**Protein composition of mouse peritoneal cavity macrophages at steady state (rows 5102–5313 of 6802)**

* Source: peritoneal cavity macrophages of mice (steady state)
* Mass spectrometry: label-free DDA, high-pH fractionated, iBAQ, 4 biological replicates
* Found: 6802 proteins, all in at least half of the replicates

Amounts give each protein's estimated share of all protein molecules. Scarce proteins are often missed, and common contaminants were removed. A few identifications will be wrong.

| rank | gene | protein name | amount (ppm) | detected in |
| --- | --- | --- | --- | --- |
| 5102 | Arnt | Aryl hydrocarbon receptor nuclear translocator | 2.4 | 4/4 |
| 5103 | Pus10 | tRNA pseudouridine synthase Pus10 | 2.4 | 4/4 |
| 5104 | Wipi2 | WD repeat domain phosphoinositide-interacting protein 2 | 2.4 | 4/4 |
| 5105 | Gtf3c1 | General transcription factor 3C polypeptide 1 | 2.4 | 4/4 |
| 5106 | Tes | Testin | 2.4 | 4/4 |
| 5107 | Ddx54 | ATP-dependent RNA helicase DDX54 | 2.4 | 4/4 |
| 5108 | Acot7 | Cytosolic acyl coenzyme A thioester hydrolase | 2.3 | 4/4 |
| 5109 | Cldnd1 | Claudin domain-containing protein 1 | 2.3 | 4/4 |
| 5110 | Xpnpep2 | Xaa-Pro aminopeptidase 2 | 2.3 | 4/4 |
| 5111 | Idnk | Probable gluconokinase | 2.3 | 4/4 |
| 5112 | Cdyl | Chromodomain Y-like protein | 2.3 | 4/4 |
| 5113 | Fbxo21 | F-box only protein 21 | 2.3 | 4/4 |
| 5114 | Taco1 | Translational activator of cytochrome c oxidase 1 | 2.3 | 4/4 |
| 5115 | Mtmr12 | Myotubularin-related protein 12 | 2.3 | 4/4 |
| 5116 | Wrnip1 | ATPase WRNIP1 | 2.3 | 4/4 |
| 5117 | Pole4 | DNA polymerase epsilon subunit 4 | 2.3 | 4/4 |
| 5118 | Nin | Ninein | 2.3 | 4/4 |
| 5119 | Micall2 | MICAL-like protein 2 | 2.3 | 4/4 |
| 5120 | Pus7l | Pseudouridylate synthase PUS7L | 2.3 | 4/4 |
| 5121 | Trim30a | Tripartite motif-containing protein 30A | 2.3 | 4/4 |
| 5122 | Mgl2 | Macrophage galactose N-acetyl-galactosamine specific lectin 2 | 2.3 | 4/4 |
| 5123 | Rbm19 | Probable RNA-binding protein 19 | 2.3 | 4/4 |
| 5124 | Tsc2 | Tuberin | 2.3 | 4/4 |
| 5125 | Ino80b | INO80 complex subunit B | 2.3 | 4/4 |
| 5126 | Irf2bp1 | Interferon regulatory factor 2-binding protein 1 | 2.3 | 4/4 |
| 5127 | Rbfox2 | RNA binding protein fox-1 homolog 2 | 2.3 | 4/4 |
| 5128 | Amfr | E3 ubiquitin-protein ligase AMFR | 2.3 | 4/4 |
| 5129 | Fbxw11 | F-box/WD repeat-containing protein 11 | 2.3 | 4/4 |
| 5130 | Iqsec2 | IQ motif and SEC7 domain-containing protein 2 | 2.3 | 4/4 |
| 5131 | Rassf3 | Ras association domain-containing protein 3 | 2.3 | 4/4 |
| 5132 | Nubpl | Iron-sulfur cluster transfer protein NUBPL | 2.3 | 4/4 |
| 5133 | Tgfbr2 | TGF-beta receptor type-2 | 2.3 | 4/4 |
| 5134 | Mtus1 | Microtubule-associated tumor suppressor 1 homolog | 2.3 | 4/4 |
| 5135 | Acbd6 | Acyl-CoA-binding domain-containing protein 6 | 2.3 | 4/4 |
| 5136 | Pars2 | Probable proline--tRNA ligase, mitochondrial | 2.3 | 4/4 |
| 5137 | Scyl3 | Protein-associating with the carboxyl-terminal domain of ezrin | 2.3 | 4/4 |
| 5138 | Avl9 | Late secretory pathway protein AVL9 homolog | 2.3 | 4/4 |
| 5139 | Abcc1 | Multidrug resistance-associated protein 1 | 2.3 | 4/4 |
| 5140 | Yaf2 | YY1-associated factor 2 | 2.3 | 4/4 |
| 5141 | Gxylt1 | Glucoside xylosyltransferase 1 | 2.3 | 4/4 |
| 5142 | Lrrc8d | Volume-regulated anion channel subunit LRRC8D | 2.3 | 4/4 |
| 5143 | Ahsa2 | Activator of 90 kDa heat shock protein ATPase homolog 2 | 2.3 | 4/4 |
| 5144 | Ly96 | Lymphocyte antigen 96 | 2.3 | 4/4 |
| 5145 | Cdc34 | Ubiquitin-conjugating enzyme E2 R1 | 2.3 | 4/4 |
| 5146 | Q8BGC1 | UPF0489 protein C5orf22 homolog | 2.3 | 4/4 |
| 5147 | Cyfip2 | Cytoplasmic FMR1-interacting protein 2 | 2.3 | 4/4 |
| 5148 | H2-M3 | Histocompatibility 2, M region locus 3 | 2.3 | 4/4 |
| 5149 | RO60 | RNA-binding protein Ro60 | 2.3 | 4/4 |
| 5150 | Hdac8 | Histone deacetylase 8 | 2.3 | 4/4 |
| 5151 | Snap47 | Synaptosomal-associated protein 47 | 2.3 | 4/4 |
| 5152 | Ubac2 | Ubiquitin-associated domain-containing protein 2 | 2.3 | 4/4 |
| 5153 | Ncor2 | Nuclear receptor corepressor 2 | 2.3 | 4/4 |
| 5154 | Agpat5 | 1-acyl-sn-glycerol-3-phosphate acyltransferase epsilon | 2.3 | 4/4 |
| 5155 | Rab27b | Ras-related protein Rab-27B | 2.3 | 3/4 |
| 5156 | Def6 | Differentially expressed in FDCP 6 | 2.3 | 4/4 |
| 5157 | Pex3 | Peroxisomal biogenesis factor 3 | 2.3 | 4/4 |
| 5158 | Btd | Biotinidase | 2.3 | 4/4 |
| 5159 | Tmlhe | Trimethyllysine dioxygenase, mitochondrial | 2.3 | 4/4 |
| 5160 | Actr5 | Actin-related protein 5 | 2.2 | 4/4 |
| 5161 | Fiz1 | Flt3-interacting zinc finger protein 1 | 2.2 | 4/4 |
| 5162 | Tmem222 | Transmembrane protein 222 | 2.2 | 4/4 |
| 5163 | Mfsd8 | Major facilitator superfamily domain-containing protein 8 | 2.2 | 4/4 |
| 5164 | Bmi1 | Polycomb complex protein BMI-1 | 2.2 | 4/4 |
| 5165 | Bltp2 | Bridge-like lipid transfer protein family member 2 | 2.2 | 4/4 |
| 5166 | Pet100 | Protein PET100 homolog, mitochondrial | 2.2 | 4/4 |
| 5167 | Bms1 | BMS1 homolog, ribosome assembly protein (Yeast) | 2.2 | 4/4 |
| 5168 | Rnf2 | E3 ubiquitin-protein ligase RING2 | 2.2 | 4/4 |
| 5169 | Pram1 | PML-RARA-regulated adapter molecule 1 | 2.2 | 4/4 |
| 5170 | Zfand1 | AN1-type zinc finger protein 1 | 2.2 | 4/4 |
| 5171 | H2-Q7/H2-Q9 | H-2 class I histocompatibility antigen, Q7 alpha chain | 2.2 | 4/4 |
| 5172 | Ubac1 | Ubiquitin-associated domain-containing protein 1 | 2.2 | 4/4 |
| 5173 | Srbd1 | S1 RNA-binding domain-containing protein 1 | 2.2 | 4/4 |
| 5174 | Ubr1 | E3 ubiquitin-protein ligase UBR1 | 2.2 | 4/4 |
| 5175 | Nbn | Nibrin | 2.2 | 4/4 |
| 5176 | Osbpl2 | Oxysterol-binding protein-related protein 2 | 2.2 | 4/4 |
| 5177 | Chd1 | Chromodomain-helicase-DNA-binding protein 1 | 2.2 | 4/4 |
| 5178 | Pinx1 | PIN2/TERF1-interacting telomerase inhibitor 1 | 2.2 | 4/4 |
| 5179 | Pip5k1a | Phosphatidylinositol 4-phosphate 5-kinase type-1 alpha | 2.2 | 4/4 |
| 5180 | Spats2 | Spermatogenesis-associated serine-rich protein 2 | 2.2 | 4/4 |
| 5181 | Zdhhc13 | Palmitoyltransferase ZDHHC13 | 2.2 | 4/4 |
| 5182 | Snip1 | Smad nuclear-interacting protein 1 | 2.2 | 4/4 |
| 5183 | Snx11 | Sorting nexin-11 | 2.2 | 4/4 |
| 5184 | Hpse | Heparanase | 2.2 | 4/4 |
| 5185 | Tnip1 | TNFAIP3-interacting protein 1 | 2.2 | 4/4 |
| 5186 | Epx | Eosinophil peroxidase | 2.2 | 4/4 |
| 5187 | Ube2o | (E3-independent) E2 ubiquitin-conjugating enzyme UBE2O | 2.2 | 4/4 |
| 5188 | Zscan26 | Zinc finger and SCAN domain containing 26 | 2.2 | 4/4 |
| 5189 | Med17 | Mediator of RNA polymerase II transcription subunit 17 | 2.2 | 4/4 |
| 5190 | Rabgap1l | Rab GTPase-activating protein 1-like | 2.1 | 4/4 |
| 5191 | Rassf5 | Ras association domain-containing protein 5 | 2.1 | 4/4 |
| 5192 | Ccnd1 | G1/S-specific cyclin-D1 | 2.1 | 4/4 |
| 5193 | Gbp11 | Guanylate binding protein 11 | 2.1 | 4/4 |
| 5194 | Rint1 | RAD50-interacting protein 1 | 2.1 | 4/4 |
| 5195 | Pik3c2a | Phosphatidylinositol 4-phosphate 3-kinase C2 domain-containing subunit alpha | 2.1 | 4/4 |
| 5196 | Nmt2 | Glycylpeptide N-tetradecanoyltransferase 2 | 2.1 | 4/4 |
| 5197 | Mau2 | MAU2 chromatid cohesion factor homolog | 2.1 | 4/4 |
| 5198 | Tspan5 | Tetraspanin-5 | 2.1 | 4/4 |
| 5199 | Abcc5 | ATP-binding cassette sub-family C member 5 | 2.1 | 4/4 |
| 5200 | Slc67a1 | Solute carrier family 22 member 18 | 2.1 | 4/4 |
| 5201 | Gpatch8 | G patch domain-containing protein 8 | 2.1 | 4/4 |
| 5202 | Zfp384 | Zinc finger protein 384 | 2.1 | 4/4 |
| 5203 | Mipep | Mitochondrial intermediate peptidase | 2.1 | 4/4 |
| 5204 | Gigyf1 | GRB10-interacting GYF protein 1 | 2.1 | 4/4 |
| 5205 | Aatf | Protein AATF | 2.1 | 4/4 |
| 5206 | Retreg2 | Reticulophagy regulator 2 | 2.1 | 4/4 |
| 5207 | Uqcc1 | Ubiquinol-cytochrome c reductase complex assembly factor 1 | 2.1 | 4/4 |
| 5208 | Evi2a | Protein EVI2A | 2.1 | 4/4 |
| 5209 | Noc3l | Nucleolar complex protein 3 homolog | 2.1 | 4/4 |
| 5210 | Mlf2 | Myeloid leukemia factor 2 | 2.1 | 3/4 |
| 5211 | Alkbh5 | RNA demethylase ALKBH5 | 2.1 | 4/4 |
| 5212 | Nfkbie | NF-kappa-B inhibitor epsilon | 2.1 | 4/4 |
| 5213 | Tsen34 | tRNA-splicing endonuclease subunit Sen34 | 2.1 | 4/4 |
| 5214 | Cep250 | Centrosome-associated protein CEP250 | 2.1 | 4/4 |
| 5215 | Tvp23b | Golgi apparatus membrane protein TVP23 homolog B | 2.1 | 4/4 |
| 5216 | Taf6l | TAF6-like RNA polymerase II p300/CBP-associated factor-associated factor 65 kDa subunit 6L | 2.1 | 4/4 |
| 5217 | Pdpk1 | 3-phosphoinositide-dependent protein kinase 1 | 2.1 | 4/4 |
| 5218 | Nmnat1 | Nicotinamide/nicotinic acid mononucleotide adenylyltransferase 1 | 2.1 | 4/4 |
| 5219 | Adar | Double-stranded RNA-specific adenosine deaminase | 2.1 | 4/4 |
| 5220 | Cln3 | Battenin | 2.1 | 4/4 |
| 5221 | Arl14ep | ARL14 effector protein | 2.1 | 4/4 |
| 5222 | Mgmt | Methylated-DNA--protein-cysteine methyltransferase | 2.1 | 4/4 |
| 5223 | Psme4 | Proteasome activator complex subunit 4 | 2.1 | 4/4 |
| 5224 | Wdr53 | WD repeat-containing protein 53 | 2.1 | 4/4 |
| 5225 | Dph7 | Diphthine methyltransferase | 2.1 | 4/4 |
| 5226 | Tbc1d1 | TBC1 domain family member 1 | 2.1 | 4/4 |
| 5227 | Tjap1 | Tight junction-associated protein 1 | 2.1 | 4/4 |
| 5228 | Ncoa2 | Nuclear receptor coactivator 2 | 2.1 | 4/4 |
| 5229 | Zgpat | Zinc finger CCCH-type with G patch domain-containing protein | 2.1 | 4/4 |
| 5230 | Clpb | Mitochondrial disaggregase | 2.1 | 4/4 |
| 5231 | Edem2 | ER degradation-enhancing alpha-mannosidase-like protein 2 | 2.1 | 4/4 |
| 5232 | Wdr6 | tRNA (34-2'-O)-methyltransferase regulator WDR6 | 2.1 | 4/4 |
| 5233 | Fbh1 | F-box DNA helicase 1 | 2.1 | 4/4 |
| 5234 | Tut1 | Speckle targeted PIP5K1A-regulated poly(A) polymerase | 2.1 | 4/4 |
| 5235 | Clcn5 | H(+)/Cl(-) exchange transporter 5 | 2.1 | 4/4 |
| 5236 | Acacb | Acetyl-CoA carboxylase 2 | 2.1 | 4/4 |
| 5237 | Ankmy2 | Ankyrin repeat and MYND domain-containing protein 2 | 2.1 | 4/4 |
| 5238 | Wiz | Protein Wiz | 2.1 | 4/4 |
| 5239 | Aldh5a1 | Succinate-semialdehyde dehydrogenase, mitochondrial | 2.1 | 4/4 |
| 5240 | Mapk12 | Mitogen-activated protein kinase 12 | 2.1 | 4/4 |
| 5241 | Clec3b | Tetranectin | 2.1 | 4/4 |
| 5242 | Suz12 | Polycomb protein Suz12 | 2.1 | 4/4 |
| 5243 | Uqcc4 | Ubiquinol-cytochrome c reductase complex assembly factor 4 | 2.1 | 4/4 |
| 5244 | Tmem35b | Transmembrane protein 35B | 2.1 | 4/4 |
| 5245 | Tbp/Tbpl2 | TATA-box-binding protein | 2.1 | 4/4 |
| 5246 | Llgl1 | Lethal(2) giant larvae protein homolog 1 | 2 | 4/4 |
| 5247 | Znf787 | Zinc finger protein 787 | 2 | 4/4 |
| 5248 | Nip7 | 60S ribosome subunit biogenesis protein NIP7 homolog | 2 | 4/4 |
| 5249 | Pogz | Pogo transposable element with ZNF domain | 2 | 4/4 |
| 5250 | Lonp2 | Lon protease homolog 2, peroxisomal | 2 | 4/4 |
| 5251 | Wwp2 | NEDD4-like E3 ubiquitin-protein ligase WWP2 | 2 | 4/4 |
| 5252 | Wdfy3 | WD repeat and FYVE domain-containing protein 3 | 2 | 4/4 |
| 5253 | Tubgcp4 | Gamma-tubulin complex component 4 | 2 | 4/4 |
| 5254 | Uimc1 | BRCA1-A complex subunit RAP80 | 2 | 4/4 |
| 5255 | Smc5 | Structural maintenance of chromosomes protein 5 | 2 | 4/4 |
| 5256 | Cdk17 | Cyclin-dependent kinase 17 | 2 | 4/4 |
| 5257 | Terf2 | Telomeric repeat-binding factor 2 | 2 | 4/4 |
| 5258 | Gle1 | mRNA export factor GLE1 | 2 | 4/4 |
| 5259 | Cdc27 | Cell division cycle protein 27 homolog | 2 | 4/4 |
| 5260 | Msl1 | Male-specific lethal 1 homolog | 2 | 4/4 |
| 5261 | Pfkfb4 | 6-phosphofructo-2-kinase/fructose-2,6-bisphosphatase 4 | 2 | 4/4 |
| 5262 | Tdrd3 | Tudor domain-containing protein 3 | 2 | 4/4 |
| 5263 | Mphosph6 | M-phase phosphoprotein 6 | 2 | 4/4 |
| 5264 | Pias1 | E3 SUMO-protein ligase PIAS1 | 2 | 4/4 |
| 5265 | Stx17 | Syntaxin-17 | 2 | 4/4 |
| 5266 | Abcg3 | ATP-binding cassette sub-family G member 3 | 2 | 4/4 |
| 5267 | Pnpla2 | Patatin-like phospholipase domain-containing protein 2 | 2 | 4/4 |
| 5268 | Klhl9 | Kelch-like protein 9 | 2 | 4/4 |
| 5269 | Ube3c | Ubiquitin-protein ligase E3C | 2 | 4/4 |
| 5270 | Dop1b | Protein DOP1B | 2 | 4/4 |
| 5271 | Nr2c2 | Nuclear receptor subfamily 2 group C member 2 | 2 | 4/4 |
| 5272 | Pfkfb2 | 6-phosphofructo-2-kinase/fructose-2,6-bisphosphatase 2 | 2 | 4/4 |
| 5273 | Dnajb14 | DnaJ homolog subfamily B member 14 | 2 | 4/4 |
| 5274 | Slc17a5 | Sialin | 2 | 4/4 |
| 5275 | Ikbip | Inhibitor of nuclear factor kappa-B kinase-interacting protein | 2 | 4/4 |
| 5276 | Septin1 | Septin-1 | 2 | 4/4 |
| 5277 | Inpp5f | Phosphatidylinositide phosphatase SAC2 | 2 | 4/4 |
| 5278 | Dsp | Desmoplakin | 2 | 4/4 |
| 5279 | Klhdc4 | Kelch domain-containing protein 4 | 2 | 4/4 |
| 5280 | Nr2c2ap | Nuclear receptor 2C2-associated protein | 2 | 4/4 |
| 5281 | Prrc2a | Protein PRRC2A | 2 | 4/4 |
| 5282 | Sms | Spermine synthase | 2 | 4/4 |
| 5283 | Tmem260 | Protein O-mannosyl-transferase TMEM260 | 2 | 4/4 |
| 5284 | Ptdss1 | Phosphatidylserine synthase 1 | 2 | 4/4 |
| 5285 | Ccnl2 | Cyclin-L2 | 2 | 4/4 |
| 5286 | Bad | Bcl2-associated agonist of cell death | 2 | 3/4 |
| 5287 | Tnks1bp1 | 182 kDa tankyrase-1-binding protein | 2 | 4/4 |
| 5288 | Nedd4l | E3 ubiquitin-protein ligase NEDD4-like | 2 | 4/4 |
| 5289 | Supt7l | STAGA complex 65 subunit gamma | 2 | 4/4 |
| 5290 | Tgfbrap1 | Transforming growth factor-beta receptor-associated protein 1 | 2 | 4/4 |
| 5291 | Thnsl2 | Threonine synthase-like 2 | 2 | 4/4 |
| 5292 | Ubr5 | E3 ubiquitin-protein ligase UBR5 | 2 | 4/4 |
| 5293 | Mycbp2 | E3 ubiquitin-protein ligase MYCBP2 | 2 | 4/4 |
| 5294 | Irgq | Immunity-related GTPase family Q protein | 2 | 4/4 |
| 5295 | Klhl6 | Kelch-like protein 6 | 2 | 4/4 |
| 5296 | Tma16 | Translation machinery-associated protein 16 | 2 | 2/4 |
| 5297 | Oxnad1 | Oxidoreductase NAD-binding domain-containing protein 1 | 2 | 4/4 |
| 5298 | Traf7 | E3 ubiquitin-protein ligase TRAF7 | 2 | 4/4 |
| 5299 | Thumpd2 | U6 snRNA (guanine-N(2))-methyltransferase THUMPD2 | 1.9 | 4/4 |
| 5300 | Nsun6 | tRNA (cytosine(72)-C(5))-methyltransferase NSUN6 | 1.9 | 4/4 |
| 5301 | Sparcl1 | SPARC-like protein 1 | 1.9 | 4/4 |
| 5302 | Angel2 | Protein angel homolog 2 | 1.9 | 4/4 |
| 5303 | Thy1 | Thy-1 membrane glycoprotein | 1.9 | 4/4 |
| 5304 | Gtf2h1 | General transcription factor IIH subunit 1 | 1.9 | 4/4 |
| 5305 | Gemin5 | Gem-associated protein 5 | 1.9 | 4/4 |
| 5306 | Ehmt2 | Histone-lysine N-methyltransferase EHMT2 | 1.9 | 4/4 |
| 5307 | Kcnk6 | Potassium channel subfamily K member 6 | 1.9 | 4/4 |
| 5308 | Rcbtb1 | RCC1 and BTB domain-containing protein 1 | 1.9 | 4/4 |
| 5309 | Cemip2 | Cell surface hyaluronidase | 1.9 | 4/4 |
| 5310 | Med27 | Mediator of RNA polymerase II transcription subunit 27 | 1.9 | 4/4 |
| 5311 | Stim2 | Stromal interaction molecule 2 | 1.9 | 4/4 |
| 5312 | Ccnh | Cyclin-H | 1.9 | 4/4 |
| 5313 | Msh6 | DNA mismatch repair protein Msh6 | 1.9 | 4/4 |